Cecal metabolites in germ-free mice mono-colonized with Citrobacter portucalensis versus germ-free mice

Germ-free adult male Swiss Webster mice were colonized with Citrobacter portucalensis, a facultatively anaerobic enterobacterium, and cecal contents were collected nine days later. They were compared with germ-free mice from the same cohort. Metabolites were measured by reversed-phase LC-MS in positive mode against authentic standards; names joined by 'or' are unresolved isomers.

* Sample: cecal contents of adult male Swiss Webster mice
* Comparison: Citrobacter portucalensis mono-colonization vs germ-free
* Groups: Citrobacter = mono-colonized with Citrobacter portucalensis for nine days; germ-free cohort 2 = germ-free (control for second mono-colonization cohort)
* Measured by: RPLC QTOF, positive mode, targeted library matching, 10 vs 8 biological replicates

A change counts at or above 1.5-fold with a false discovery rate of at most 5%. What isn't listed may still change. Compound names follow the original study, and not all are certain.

Of 104 compounds tested, 12 were higher and 18 lower in “Citrobacter” than in “germ-free cohort 2”.

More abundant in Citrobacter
* 1,3-Diaminopropane  130×, 5/5 agree
* 2-(4-Hydroxyphenyl)propionic acid  40×, 5/5 agree
* Putrescine  28×, 10/10 agree
* Indolelactic acid  24×, 10/10 agree
* Aminobutyric acid  16×, 5/5 agree
* Nicotinic acid or Picolinic acid  14×, 10/10 agree
* Riboflavin  11×, 10/10 agree
* Deoxycarnitine  9.5×, 5/5 agree
* Agmatine  6.2×, 10/10 agree
* Allantoin  4.5×, 10/10 agree
* N-Acetylasparagine  4.5×, 5/5 agree
* 4-Hydroxyproline or 5-Aminolevulinic acid  3.1×, 5/5 agree

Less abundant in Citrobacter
* Glutamine  11×, 10/10 agree
* Asparagine  11×, 5/5 agree
* Guanosine  9.6×, 5/5 agree
* Hexose phosphate  8×, 10/10 agree
* O-Acetylserine  6.6×, 5/5 agree
* Serine  6×, 10/10 agree
* 1-Aminocyclopropane-1-carboxylic acid  5.1×, 10/10 agree
* Galactitol or Mannitol  4.5×, 10/10 agree
* Glutamic acid or N-Methyl-aspartic acid  4.5×, 10/10 agree
* Thiamine monophosphate  4.4×, 5/5 agree
* Rhamnose or Fucose  4.4×, 5/5 agree
* Inosine  3.3×, 5/5 agree
* 1,6-Anhydroglucose  2.8×, 10/10 agree
* 3-Hydroxypropionic acid  2.8×, 10/10 agree
* Tyrosine  2.2×, 10/10 agree
* Adenosine  2.2×, 10/10 agree
* Hexosamine  2.1×, 10/10 agree
* 4-Guanidinobutanoic acid  1.9×, 5/5 agree

Polyamines and related amines, including 1,3-diaminopropane, putrescine and agmatine, increase strongly, reflecting amino acid decarboxylation typical of enterobacteria. Glutamine, asparagine and serine, readily consumed amino acids, decrease, as do several sugars and nucleosides.